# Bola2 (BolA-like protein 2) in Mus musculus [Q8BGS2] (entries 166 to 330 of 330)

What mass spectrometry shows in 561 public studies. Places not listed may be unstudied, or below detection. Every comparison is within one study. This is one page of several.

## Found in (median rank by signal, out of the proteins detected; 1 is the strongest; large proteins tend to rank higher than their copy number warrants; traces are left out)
- MEF cells	#2100 of 5100 (1 study)
- pancreatic beta cells	#1500 of 2700 (2 studies, 540 to 2500)
- intestine	#2600 of 7600 (3 studies, 1700 to 2700)
- striatum	#2300 of 5700 (5 studies, 1500 to 5300)
- lung fibroblasts	#2500 of 7100 (1 study)
- primary hepatocytes	#2100 of 4900 (2 studies, 1600 to 2600)
- submandibular gland	#1900 of 3900 (1 study)
- gonadal white adipocytes	#2700 of 7600 (1 study)
- J774A.1 cells	#2300 of 5900 (1 study)
- tenocytes	#2400 of 6200 (1 study)
- B cells	#2400 of 6000 (3 studies, 2100 to 4200)
- peritoneal exudate cells	#2100 of 4700 (1 study)
- microglia	#2400 of 6100 (6 studies, 1800 to 3900)
- cecum	#2000 of 4200 (1 study)
- lung tumor	#2200 of 5000 (2 studies, 1500 to 2900)
- right atrium	#2300 of 5500 (1 study)
- dentate gyrus granule cell layer	#2000 of 3700 (1 study)
- heart left ventricle	#2100 of 4200 (1 study)
- GT1-7 cells	#2000 of 3700 (1 study)
- prefrontal cortex	#2400 of 5600 (4 studies, 1200 to 4300)
- gastruloids	#2300 of 5000 (1 study)
- hepatoma cells	#3000 of 8600 (1 study)
- liver	#2400 of 5300 (57 studies, middle half 1800 to 2800)
- kidney medullary cells	#2100 of 4200 (1 study)
- reprogrammed hepatocytes	#2000 of 3800 (1 study)
- muscle satellite cells	#1700 of 2700 (1 study)
- spinal cord neural stem cells	#2500 of 5400 (1 study)
- aorta	#2300 of 4600 (2 studies)
- subcutaneous white adipose tissue	#2700 of 6100 (3 studies, 2000 to 3000)
- kidney	#2500 of 5500 (20 studies, middle half 1900 to 2900)
- adipose tissue	#2800 of 6500 (1 study)
- reticulocytes	#1700 of 2500 (1 study)
- MIN6 cells	#3100 of 8300 (1 study)
- MPC3 cells	#1700 of 2500 (1 study)
- peritoneal mast cells	#2400 of 4700 (1 study)
- KPK cells	#2100 of 3700 (1 study)
- left atrium	#2600 of 5500 (1 study)
- right ventricle	#2400 of 4900 (3 studies, 2100 to 3000)
- alveolar macrophages	#2200 of 4000 (1 study)
- corpus callosum	#2500 of 5100 (2 studies, 2300 to 2700)
- muscle	#2100 of 3500 (2 studies, 1900 to 2300)
- cardiac outflow tract	#2800 of 6200 (1 study)
- intestinal organoids	#2400 of 4400 (2 studies, 1700 to 3000)
- diaphragm	#2800 of 6100 (1 study)
- glomerulus	#2900 of 6300 (3 studies, 920 to 4300)
- Pfa1 embryonic fibroblasts	#1900 of 2800 (1 study)
- 3T3-L1 adipocytes	#2000 of 3000 (1 study)
- lung neutrophils	#2300 of 4200 (1 study)
- astrocytes	#3000 of 6800 (2 studies, 2000 to 4000)
- hippocampal CA pyramidal cell layer	#2200 of 3800 (1 study)
- visceral adipose tissue	#2900 of 6300 (2 studies, 2100 to 3700)
- lymph node T cells	#3100 of 7000 (1 study)
- mixed forebrain culture	#2200 of 3300 (1 study)
- back skin	#2300 of 3600 (1 study)
- hepatocytes	#2900 of 5800 (2 studies, 1800 to 4100)
- B16-F10 cells	#3300 of 7400 (1 study)
- glomeruli	#3800 of 9700 (1 study)
- fibroblasts	#3100 of 6400 (2 studies, 2900 to 3400)
- forepaw	#2300 of 3500 (1 study)
- dorsal root ganglion	#3500 of 7900 (3 studies, 2300 to 3700)
- cortical neurons (Mus musculus with West Nile virus)	#2800 of 4800 (1 study)
- blood basophils	#2500 of 3700 (1 study)
- thalamus	#3900 of 8800 (1 study)
- embryo head	#3600 of 7400 (1 study)
- brown adipose tissue	#3300 of 6100 (3 studies, 3100 to 3600)
- colon epithelial cells	#3000 of 4700 (3 studies, 2200 to 3900)
- T-cell blasts	#2800 of 4100 (1 study)
- primary neurons	#4200 of 9200 (1 study)
- LLC cells	#3200 of 5500 (1 study)
- proximal colon	#3400 of 5900 (1 study)
- brain endothelial cells	#2900 of 4300 (3 studies, 2100 to 3600)
- subcutaneous adipose tissue	#4200 of 8700 (1 study)
- ML-1 cells	#3800 of 7000 (1 study)
- N9 microglia	#3600 of 6300 (1 study)
- distal colon	#3500 of 6000 (1 study)
- intestinal epithelial cells	#3900 of 7300 (1 study)
- colon (Mus musculus with Citrobacter rodentium)	#3200 of 4700 (1 study)
- liver-recruited macrophages	#3100 of 4600 (1 study)
- B16 cells	#3500 of 5600 (1 study)
- E0771 cells	#3600 of 6000 (1 study)
- nucleus accumbens	#3400 of 5400 (1 study)
- ileum	#3700 of 6100 (1 study)
- spleen B cells	#3700 of 5300 (1 study)
- MH22a cells	#4300 of 6300 (1 study)
- forebrain	#4800 of 7600 (1 study)
- NSC-34 cells	#4400 of 6300 (1 study)
- podocytes	#4800 of 7400 (1 study)
- small intestine	#4600 of 6900 (1 study)
- mammary xenograft tumor (Homo sapiens with Mus musculus)	#5200 of 8100 (1 study)
- kidney glomerulus	#5600 of 8800 (1 study)

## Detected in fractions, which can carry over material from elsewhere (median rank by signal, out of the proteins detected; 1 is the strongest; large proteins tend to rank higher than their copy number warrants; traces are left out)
- iKras PDAC cells, OOPS organic phase	#400 of 2600 (1 study)
- bone marrow, cytoplasm	#850 of 7300 (1 study)
- small intestinal epithelial cells, cytosol	#750 of 4900 (1 study)
- cancer-associated fibroblasts, culture medium	#640 of 3400 (1 study)
- kidney, nuclear extract	#950 of 7200 (1 study)
- bone marrow neutrophils, neutrophil extracellular traps	#770 of 4600 (1 study)
- mesothelial cells, cytosol	#800 of 4200 (1 study)
- cortical neuron neurites, neurites	#860 of 4500 (1 study)
- skeletal muscle, soluble fraction	#800 of 3100 (1 study)
- cortical neuron soma, soma	#1100 of 5800 (1 study)
- stem cells, chromatin	#1000 of 4300 (1 study)
- bone marrow neutrophils, neutrophil extracellular traps (Mus musculus with SFTS virus)	#1200 of 4200 (1 study)
- lung, nuclear extract	#1700 of 7400 (1 study)
- liver, nuclear extract	#1700 of 6500 (1 study)
- embryonic stem cells, chromatin	#2000 of 7900 (1 study)
- bone marrow, membranes	#2200 of 8500 (1 study)
- hippocampus, cytosol	#2200 of 7800 (1 study)

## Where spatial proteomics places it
- cytoplasm	liver

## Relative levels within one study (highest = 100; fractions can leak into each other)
- spleen 100, thymus 68, lung 47, kidney 21
- skeletal muscle 100, muscle-tendon junction 85, tendon 37
- BV-2 cells 100, microglia 13, cultured microglia 2
- liver 100, skeletal muscle 96, brain 94, heart 84, down to small intestine 44
- dorsal spinal cord 100, sciatic nerve 98, dorsal root ganglion 38, paw skin 29
- fractions of neural stem cells: cytosol 100, whole 42, nucleus 30

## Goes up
- primary B cells from mouse lymph nodes; activated vs naive: 5.3× (n=3)
- B cells purified from lymph nodes of adult C57BL/6 mice; anti-CD40 + IL-4 (40 h) vs naive: 1.9× (n=3)
- B cells purified from lymph nodes of adult C57BL/6 mice; anti-IgM (40 h) vs naive: 3× (n=3)
- B cells purified from lymph nodes of adult C57BL/6 mice; anti-IgM + anti-CD40 (40 h) vs naive: 3.4× (n=3)
- B cells purified from lymph nodes of adult C57BL/6 mice; anti-IgM + anti-CD40 + IL-4 (40 h) vs naive: 3.5× (n=3)
- B cells purified from lymph nodes of adult C57BL/6 mice; anti-IgM + IL-4 (40 h) vs naive: 3.1× (n=3)
- CD8 T cells from spleen of mice; Ant2 knockout vs wild type: quantified only in Ant2 knockout (n=5)
- mouse embryonic fibroblasts and early iPSC colonies during reprogramming with Yamanaka factors; day 3 vs day 0 of reprogramming, CYLD-deficient: 3.1× (n=3)
- heart tissue of mice; heterozygous Chchd10 mutant knock-in vs wild type: 1.6× (n=4)
- hippocampus of 21-month-old male C57BL/6J mice; young plasma sEV injection vs PBS injection: 1.6× (n=4)
- inguinal white adipose tissue of adult male C57BL/6J mice; high-fat diet-induced obesity vs chow-fed control: 2× (n=5)
- cytoplasmic fraction of livers from 3-month-old C57BL/6 mice; hepatocyte-specific Atg7 knockout vs control: 2×
- CD11b-positive microglia isolated from cerebrum of mice; APP NL-G-F knock-in vs wild type, 12 months old: 1.8× (n=3)
- SILAC heavy-labelled mouse MIN6 insulinoma cells; lean-mouse adipocyte EVs (ultracentrifugation) vs vehicle: 1.8× (n=4)
- naive CD4+ T cells purified from spleens of mice; 24 h activation with anti-CD3/CD28 vs resting, young mice: 2× (n=3)
- mouse NIH-3T3 fibroblasts; valinomycin vs vehicle: 1.8× (n=3)
- sorted male germ cells from mouse testis; early diplotene vs late pachytene spermatocytes: 2.4× (n=3)
- 24 h urine collections from adult LRP2(fl/fl);apoE-Cre mice; proximal tubule megalin deletion vs Cre-negative control, before cardiac arrest and CPR: 3.6× (n=2)

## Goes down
- blastocysts from C57BL/6J female x PWK/PhJ male mice, cultured in vitro from 8-cell embryos vs full-grown oocytes of C57BL/6J female mice; blastocyst vs full-grown oocyte: 2.5× (n=2)
- membrane fraction of bone marrow cells from INR leukemic mice co-cultured with bone marrow endothelial cells; Compound 27 Elovl1 inhibitor (7 days) vs vehicle: 2.4× (n=3)
- EpCAM+ colonic epithelial cells sorted from distal colon of C57BL/6 mice; wild-type C. rodentium-attached cells (6 dpi) vs uninfected: 3.5× (n=3)
- EpCAM+ colonic epithelial cells sorted from distal colon of C57BL/6 mice; CRM12 C. rodentium-attached cells (6 dpi) vs uninfected: 2.7× (n=3)
- EpCAM+ colonic epithelial cells sorted from distal colon of C57BL/6 mice; C. rodentium-attached vs non-attached cells, wild-type infection at 6 dpi: 2.3× (n=3)
- EpCAM+ colonic epithelial cells sorted from distal colon of C57BL/6 mice; C. rodentium-attached vs non-attached cells, CRM12 infection at 6 dpi: 2.1× (n=3)
- mouse embryonic fibroblasts and early iPSC colonies during reprogramming with Yamanaka factors; CYLD-deficient vs wild-type, day 3 of reprogramming: 1.7× (n=3)
- mouse embryonic fibroblasts and early iPSC colonies during reprogramming with Yamanaka factors; CYLD-deficient vs wild-type, day 4 of reprogramming: 1.6× (n=3)
- mouse embryonic stem cell-derived gastruloids; 96 h vs 0 h: 2× (n=3)
- mouse embryonic stem cell-derived gastruloids; 120 h vs 0 h: 1.5× (n=3)
- neutrophils differentiated from mouse Hoxb8 cells for 4 days vs mouse Hoxb8 cell-derived progenitors, before differentiation; day 4 neutrophils vs day 0 progenitors, control cells: 1.7× (n=3)
- whole lenses of postnatal day 30 C57BL/6J mice vs whole lenses of postnatal day 1 C57BL/6J mice; postnatal day 30 vs postnatal day 1, wild type: 1.3× (n=3)
- cytoplasmic fraction of livers from 3-month-old C57BL/6 mice; p62 T352A knock-in vs p62 wild type, both with hepatocyte Atg7 knockout: 1.6×
- mouse embryonic fibroblast (MEF) cells; osmotic stress (sucrose 450 mosm/L, 24 h) vs control medium, both mock transfected: 3.4× (n=5)
- mouse embryonic fibroblast (MEF) cells; osmotic stress (sucrose 450 mosm/L, 24 h) vs control medium, both Bpgm knockdown: 2.7× (n=5)
- pancreas of mice; cerulein-induced acute pancreatitis vs sham: 1.6× (n=6)
- sciatic nerve tissue of adult mice; low-pain neuromas vs uninjured intact nerves: 1.3× (n=6)
- splenic B cells from adult C57BL/6J mice; fluvastatin pre-treatment vs none, both LPS + IL-4 in cholesterol-free medium: 2× (n=4)

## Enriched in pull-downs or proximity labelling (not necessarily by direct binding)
- anti-KLF5 and control IgG immunoprecipitations from mouse E14 embryonic stem cells; KLF5 antibody pull-down vs IgG control: quantified only in ESC KLF5 (n=3)
- anti-KLF5 and control IgG immunoprecipitations from mouse trophoblast stem cells; KLF5 antibody pull-down vs IgG control: 3.3× (n=3)

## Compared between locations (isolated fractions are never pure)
- Mus musculus; brain capillary fraction vs whole brain lysate: quantified only in whole brain (n=4)
- Mus musculus; isolated brain endothelial cells vs full brain tissue: 2.9× lower (n=4)
- Mus musculus; dorsal spinal cord vs dorsal root ganglia: 2.7× higher (n=6)
- FACS-sorted cells from mouse embryonic stem cell-derived gastruloids; RFP-positive vs reporter-negative cells: 1.5× lower (n=3)
- Mus musculus; kidney vs brain: 1.4× lower (n=2)
- Mus musculus nuclear extract; kidney vs liver, ZT4: 2.4× higher (n=3)
- Mus musculus; Lgr5-high cells vs Lgr5-low cells: 2.2× higher (n=12)
- Mus musculus; lung vs kidney: 1.9× higher (n=3)
- mouse neural stem cells; nucleus vs cytosol: 3.5× lower (n=4)
- Mus musculus; pDC vs cDC2: 4.8× higher (n=4)
- soleus muscle of mice, dissected into parts; tendon vs central muscle: 2.6× lower (n=4)
- soleus muscle of mice, dissected into parts; tendon vs muscle-tendon junction: 2.4× lower (n=4)
- Mus musculus; thymus vs spleen: 1.7× lower (n=3)